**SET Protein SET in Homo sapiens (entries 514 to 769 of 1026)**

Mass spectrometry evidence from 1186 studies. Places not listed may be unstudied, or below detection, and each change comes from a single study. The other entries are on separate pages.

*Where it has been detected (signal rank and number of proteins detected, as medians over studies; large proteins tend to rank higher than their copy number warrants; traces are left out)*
* 1BR3-hTERT cells	#840 of 7400 (1 study)
* cardiac microtissue	#560 of 3300 (1 study)
* bladder cancer cell lines	#690 of 4900 (1 study)
* Huh1 cells	#760 of 5900 (2 studies, 180 to 1300)
* SUIT-2.028 cells	#420 of 1700 (1 study)
* meibomian gland carcinoma cells	#610 of 3800 (1 study)
* UM-UC-3 cells	#650 of 4100 (2 studies, 420 to 870)
* cerebellum	#620 of 3700 (3 studies, 470 to 1100)
* medulla-derived Silk-Ovarioids	#250 of 580 (1 study)
* esophagus	#600 of 3400 (5 studies, 300 to 1400)
* SF188 cells	#540 of 2800 (1 study)
* T-ALL cells	#890 of 7500 (1 study)
* RERF-LC-KJ cells	#590 of 3300 (1 study)
* cervical squamous cell carcinoma cells	#830 of 6300 (1 study)
* lung	#600 of 3400 (9 studies, middle half 380 to 710)
* T24 cells	#790 of 5700 (3 studies, 680 to 2700)
* chronic lymphocytic leukemia cells	#660 of 4000 (2 studies, 72 to 1300)
* placental villi	#600 of 3200 (1 study)
* fibroblasts (Homo sapiens with Human betaherpesvirus 5)	#880 of 6900 (1 study)
* exocrine pancreas parenchyma	#530 of 2500 (1 study)
* left ventricle myocardium	#550 of 2700 (3 studies, 460 to 1800)
* GSC456 glioblastoma stem cells	#890 of 7000 (1 study)
* vagina (microbial community with Homo sapiens)	#240 of 520 (1 study)
* HepaRG cells	#510 of 2200 (1 study)
* A549 cells (Homo sapiens with Human adenovirus C serotype 5)	#810 of 5600 (1 study)
* limbal epithelial stem cells	#700 of 4100 (1 study)
* breast	#640 of 3500 (4 studies, 540 to 890)
* MOLT-4 cells	#770 of 5000 (1 study)
* pancreas	#560 of 2600 (7 studies, 140 to 2100)
* kidney	#690 of 3900 (5 studies, 560 to 2000)
* monocytes	#600 of 2900 (4 studies, 190 to 1600)
* HFFF2 cells (Homo sapiens with Human betaherpesvirus 5)	#920 of 6800 (1 study)
* QH cells	#660 of 3500 (1 study)
* infrarenal aorta	#540 of 2300 (1 study)
* THP-1 macrophages (Homo sapiens with Vaccinia virus)	#950 of 7200 (1 study)
* tumor-associated macrophages	#760 of 4700 (2 studies, 68 to 1500)
* ocular surface	#450 of 1600 (1 study)
* buccal epithelial cells	#240 of 440 (1 study)
* anterior lens capsule	#840 of 5500 (1 study)
* brain	#810 of 5100 (3 studies, 660 to 1100)
* osteoblasts	#980 of 7100 (1 study)
* WI-38 cells	#580 of 2500 (1 study)
* vertebral bone	#220 of 360 (1 study)
* premotor cortex	#720 of 3700 (1 study)
* iPSC-derived macrophages	#800 of 4500 (4 studies, 230 to 1200)
* gastric tumor tissue immune cells	#480 of 1600 (1 study)
* BPH1 cells	#480 of 1600 (1 study)
* differentiated neural progenitor cells	#940 of 5900 (1 study)
* hCMEC/D3 cells	#910 of 5500 (2 studies, 97 to 1700)
* VM-Cub-1 cells	#600 of 2400 (1 study)
* occipital cortex	#760 of 3800 (1 study)
* jejunal enterocytes	#970 of 6200 (1 study)
* epidermal keratinocytes	#730 of 3400 (2 studies, 350 to 1100)
* HCCLM3 cells	#960 of 5800 (1 study)
* SGBS preadipocytes	#650 of 2600 (1 study)
* urothelial cells (Homo sapiens with BK polyomavirus)	#1100 of 7500 (1 study)
* HFFF2 cells	#1000 of 6700 (1 study)
* gastric tumor tissue	#490 of 1500 (1 study)
* bone marrow plasma cells	#900 of 4900 (2 studies, 220 to 1600)
* coronary artery	#380 of 880 (1 study)
* temporal cortex	#890 of 4800 (2 studies, 810 to 960)
* MRC-5 cells (Homo sapiens with Simian adenovirus Y25 with Severe acute respiratory syndrome coronavirus 2)	#990 of 5900 (1 study)
* BxPC-3 cells	#740 of 3300 (3 studies, 120 to 750)
* liver	#890 of 4700 (17 studies, middle half 780 to 1100)
* urothelial cells	#1100 of 7500 (1 study)
* alveoli	#490 of 1400 (1 study)
* sonicate fluid	#690 of 2700 (1 study)
* blood neutrophils	#840 of 4000 (7 studies, 350 to 1700)
* mesenchymal stem cells	#1100 of 6900 (2 studies, 800 to 1400)
* tear fluid	#700 of 2700 (6 studies, 470 to 1200)
* iPSC-derived astrocytes	#1100 of 6900 (3 studies, 310 to 2600)
* fibroblasts	#1100 of 6800 (5 studies, 250 to 1900)
* pericytes	#1100 of 6500 (1 study)
* motor cortex	#760 of 3000 (1 study)
* cardiac fibroblasts	#780 of 3200 (2 studies, 500 to 1100)
* BT12 cells	#680 of 2400 (1 study)
* urothelial tumor cells	#870 of 3700 (1 study)
* C-33 A cells	#530 of 1400 (1 study)
* tubulointerstitium	#520 of 1300 (1 study)
* intestinal organoid monolayers (Homo sapiens with microbial community)	#1100 of 6300 (1 study)
* kidney tubules	#1000 of 5000 (1 study)
* placental villi (Homo sapiens with Zika virus)	#830 of 3200 (1 study)
* PEO1 cells	#1200 of 6300 (1 study)
* exocrine pancreas	#1100 of 5800 (2 studies, 400 to 1800)
* K029A cells	#1200 of 6600 (1 study)
* muscle-tendon tissue	#810 of 3000 (1 study)
* MDA-MB-231-LM2 cells	#1100 of 5600 (1 study)
* HFFF-TERT fibroblasts	#1200 of 6900 (2 studies, 890 to 1600)
* white matter	#950 of 4100 (2 studies, 440 to 1500)
* LNCaP-abl cells	#640 of 1900 (1 study)
* glioblastoma tumor	#840 of 3100 (1 study)
* kidney cortex	#900 of 3600 (2 studies, 180 to 1600)
* thoracic aorta	#1200 of 6800 (1 study)
* liver microtissues	#550 of 1300 (1 study)
* fibroblastic foci	#790 of 2700 (1 study)
* HEK293T cells (Homo sapiens with Human immunodeficiency virus 1)	#430 of 800 (1 study)
* HFFF-TERT fibroblasts (Homo sapiens with Vaccinia virus)	#1300 of 6900 (2 studies, 960 to 1600)
* bone marrow mesenchymal stromal cells	#1100 of 4800 (2 studies, 740 to 1400)
* thrombus	#740 of 2300 (1 study)
* monocytes (Homo sapiens with Zika virus)	#820 of 2800 (1 study)
* ovarian clear cell carcinoma cells	#1200 of 6100 (1 study)
* cerebral cortex	#1200 of 5600 (3 studies, 850 to 1300)
* urothelial tumoroids	#980 of 3800 (1 study)
* renal proximal tubular epithelial cells	#1400 of 7500 (1 study)
* SW1710 cells	#810 of 2500 (1 study)
* mammary gland	#500 of 950 (1 study)
* endothelial cells	#830 of 2700 (2 studies, 150 to 1500)
* renal proximal tubular epithelial cells (Homo sapiens with BK polyomavirus)	#1400 of 7500 (1 study)
* prostate tumor orthograft (Homo sapiens with Mus musculus)	#840 of 2700 (1 study)
* retinal pigment epithelium	#1400 of 7100 (1 study)
* chorionic villi	#460 of 770 (1 study)
* bronchoalveolar lavage fluid	#730 of 2000 (3 studies, 520 to 920)
* colon	#1100 of 4400 (6 studies, 270 to 1800)
* pancreatic stroma	#750 of 2000 (1 study)
* substantia nigra	#1200 of 5000 (2 studies, 1100 to 1200)
* sputum	#520 of 960 (1 study)
* lymph node perfusate	#650 of 1500 (1 study)
* trigeminal ganglion	#810 of 2300 (1 study)
* HFFF-TERT fibroblasts (Homo sapiens with Human betaherpesvirus 5)	#1400 of 7000 (2 studies, 1300 to 1500)
* sensorimotor cortex	#970 of 3200 (1 study)
* pelvis bone marrow	#1300 of 5500 (1 study)
* olfactory bulb	#1000 of 3300 (1 study)
* left ventricle	#1300 of 5300 (4 studies, 980 to 1800)
* AGS cells	#1300 of 5300 (3 studies, 200 to 1300)
* internal thoracic artery endothelial cells	#990 of 3000 (1 study)
* anus	#910 of 2600 (1 study)
* glioblastoma primary cells	#1000 of 3200 (1 study)
* middle temporal gyrus	#1000 of 3200 (1 study)
* entorhinal cortex	#1300 of 4800 (1 study)
* temporal lobe	#1100 of 3800 (1 study)
* meninges	#960 of 2800 (2 studies, 710 to 1200)
* myocardium	#980 of 2800 (1 study)
* Hs 578T cells	#1400 of 5800 (1 study)
* interventricular septum	#1400 of 5400 (1 study)
* craniopharyngioma	#1100 of 3600 (1 study)
* ACH-3P cells	#950 of 2600 (1 study)
* TIG-3 cells	#1500 of 6700 (1 study)
* intestine	#970 of 2600 (1 study)
* intracellular in epithelial cells (Pseudomonas aeruginosa with Homo sapiens)	#1300 of 4200 (1 study)
* midbrain organoids	#1500 of 6300 (1 study)
* cancer-associated fibroblasts	#1600 of 6700 (2 studies, 1300 to 1800)
* Patu-T cells	#1000 of 2800 (1 study)
* glomerulus	#820 of 1700 (4 studies, 290 to 1000)
* nasal mucosa	#590 of 860 (1 study)
* iris	#1100 of 2800 (1 study)
* heart	#1300 of 4200 (3 studies, 1200 to 1800)
* gingival crevicular fluid	#600 of 880 (1 study)
* brainstem	#1300 of 4000 (1 study)
* thyroid	#900 of 1900 (3 studies, 440 to 1300)
* prefrontal cortex	#1500 of 5100 (2 studies, 550 to 2400)
* skeletal muscle fibers	#990 of 2300 (6 studies, 750 to 2200)
* perirhinal cortex	#1500 of 4900 (1 study)
* carotid atherosclerotic plaque	#1100 of 3000 (2 studies, 1000 to 1300)
* drain fluid	#800 of 1500 (1 study)
* iPSC-derived cardioids	#1400 of 4600 (1 study)
* parietal cortex	#1300 of 3700 (1 study)
* vertebra bone marrow	#1600 of 5400 (1 study)
* fibroblasts (Homo sapiens with Murine respirovirus)	#1900 of 7300 (1 study)
* RT-112 cells	#1100 of 2600 (2 studies, 1100 to 1200)
* liver spheroids	#870 of 1500 (1 study)
* AML blasts	#1700 of 5800 (2 studies, 150 to 3300)
* synovial membrane	#1900 of 7000 (1 study)
* proximal tubular epithelial cells	#1800 of 6400 (1 study)
* urine	#1100 of 2300 (1 study)
* HCA2 fibroblasts	#1100 of 2000 (1 study)
* frontal cortex	#1500 of 3700 (3 studies, 1200 to 1700)
* RD cells (Homo sapiens with Enterovirus A71)	#1300 of 2600 (1 study)
* right atrium	#1800 of 5200 (1 study)
* skeletal muscle	#1300 of 2600 (10 studies, middle half 1100 to 1300)
* HBLAK cells	#1300 of 2400 (1 study)
* subcutaneous adipose tissue	#1200 of 2200 (3 studies, 500 to 1300)
* type 1 skeletal muscle fibers	#1100 of 1900 (1 study)
* CA1 region of hippocampus	#1900 of 5300 (1 study)
* medulla oblongata	#1500 of 2900 (1 study)
* N/TERT-1 keratinocytes	#2200 of 6900 (1 study)
* epidermis of skin equivalent	#1700 of 3700 (1 study)
* type 2 skeletal muscle fibers	#1200 of 1900 (1 study)
* 3D bone model	#1700 of 3300 (1 study)
* visceral adipose tissue	#1400 of 2300 (1 study)
* skull bone marrow	#2000 of 4300 (1 study)
* BJ fibroblasts	#1500 of 2500 (1 study)
* primary hepatocytes	#2200 of 5400 (2 studies, 980 to 3500)
* hippocampus	#2200 of 4700 (2 studies, 1900 to 2400)
* myospheres	#1600 of 2500 (1 study)
* dental plaque (microbial community with Homo sapiens)	#1700 of 2500 (1 study)
* OKF6/TERT1 cells	#2200 of 4100 (1 study)
* heart left ventricle	#2600 of 5600 (2 studies, 1700 to 3400)
* SaOS-2 cells	#2900 of 7000 (1 study)
* CHME3 cells	#2100 of 3800 (1 study)
* pleura	#2700 of 5500 (1 study)
* temporal artery	#2600 of 4200 (1 study)
* soleus muscle	#3100 of 5800 (1 study)
* sperm	#3300 of 6300 (2 studies, 1700 to 5000)
* occipital artery	#2900 of 4200 (1 study)
* IMR-90 cells	#4500 of 7500 (1 study)

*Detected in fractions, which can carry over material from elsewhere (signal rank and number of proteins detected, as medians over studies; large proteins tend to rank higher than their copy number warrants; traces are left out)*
* HEK293 cells, nucleus	#15 of 1200 (1 study)
* BEAS-2B cells, nucleus	#29 of 3600 (1 study)
* naive pluripotent stem cells, chromatin	#56 of 5600 (1 study)
* LNCaP cells, extracellular vesicles	#47 of 3800 (1 study)
* BEAS-2B cells, cytoplasm	#49 of 3800 (1 study)
* JEG-3 cells, extracellular vesicles (Homo sapiens with Zika virus)	#36 of 1600 (1 study)
* HEK293F cells, cytoplasm	#72 of 5700 (1 study)
* HD-MB03 cells, nucleus	#45 of 2200 (1 study)
* tumoroids, culture medium	#28 of 760 (1 study)
* pancreatic cancer stem cells, culture medium	#39 of 1400 (1 study)
* MDA-MB-231 cells, cytosol	#71 of 4200 (1 study)
* pancreatic cancer cells, culture medium	#42 of 1300 (1 study)
* neuroblastoma xenograft, plasma membrane	#81 of 4300 (1 study)
* hippocampus, RIPA buffer extract	#83 of 4200 (1 study)
* breast cancer cell lines, culture medium	#51 of 1500 (1 study)
* JEG-3 cells, extracellular vesicles	#55 of 1600 (1 study)
* HEK293 cells, soluble fraction	#98 of 4300 (1 study)
* fetal cortex cerebroids, cellular CHAPS-soluble fraction	#79 of 2700 (1 study)
* MHCC97L cells, culture medium	#54 of 1100 (1 study)
* MIA PaCa-2 cells, culture medium	#95 of 2500 (1 study)
* LS1034 cells, culture medium	#140 of 5700 (1 study)
* PANC-1 cells, culture medium	#100 of 2800 (1 study)
* HEK293T cells, gel filtration complex fractions	#76 of 1500 (1 study)
* iPSC-derived cardiomyocytes, culture medium	#78 of 1500 (1 study)
* SW480 cells, culture medium	#120 of 3700 (2 studies, 78 to 170)
* HEK293 cells, nucleoplasm	#130 of 3700 (2 studies, 34 to 230)
* colorectal cancer cell lines, culture medium	#140 of 4100 (1 study)
* RKO cells, culture medium	#110 of 2200 (1 study)
* NB-EBC1 cells, plasma membrane	#180 of 5000 (1 study)
* SiHa cells, cytoplasm	#120 of 2200 (1 study)
* kidney organoids, cellular fraction	#170 of 4100 (1 study)
* KU812 cells, RNA-binding proteome	#100 of 1400 (1 study)
* glioblastoma cells, culture medium	#130 of 2300 (1 study)
* NBL-S cells, plasma membrane	#200 of 4800 (1 study)
* HCT116 cells, culture medium	#150 of 2400 (2 studies, 130 to 170)
* BLaER1 cells, chromatin	#220 of 4800 (1 study)
* HEK293F cells, nucleus	#220 of 5100 (1 study)
* KG-1a cells, SMA-resistant membranes	#170 of 2700 (1 study)
* NGP cells, plasma membrane	#240 of 5500 (1 study)
* retina, lysis buffer extract	#220 of 4400 (1 study)
* RPE-1 cells, culture medium	#38 of 130 (1 study)
* foreskin fibroblasts, cytoplasm	#300 of 5900 (1 study)
* COLO 205 cells, culture medium	#180 of 2200 (1 study)
* HUVEC, culture medium	#220 of 3100 (1 study)
* keratinocytes, culture medium	#160 of 1600 (1 study)
* hippocampus, lysis buffer extract	#270 of 4300 (1 study)
* MDS-L cells, nucleus	#200 of 2400 (1 study)
* SH-SY5Y cells, plasma membrane	#280 of 4600 (1 study)
* brain microvascular endothelial cells, culture medium	#170 of 1700 (1 study)
* HCT116 cells, cytoplasm	#230 of 3000 (2 studies, 85 to 370)
* C-33 A cells, cytoplasm	#200 of 2300 (1 study)
* HCC4018 cells, culture medium	#170 of 1500 (1 study)
* THP-1 macrophages, culture medium	#92 of 430 (1 study)
* retina, RIPA buffer extract	#300 of 4600 (1 study)
* DiFi cells, supermeres	#150 of 1100 (2 studies, 120 to 180)
* NALM-6 cells, SMA-resistant membranes	#110 of 580 (1 study)
* NLF cells, plasma membrane	#320 of 4300 (1 study)
* MCF-7 cells, extracellular vesicles	#220 of 2000 (1 study)
* pancreatic cancer cell lines, culture medium	#320 of 4100 (1 study)
* Huh7 cells, cytoplasm	#380 of 5700 (1 study)
* SK-N-AS cells, plasma membrane	#340 of 4400 (1 study)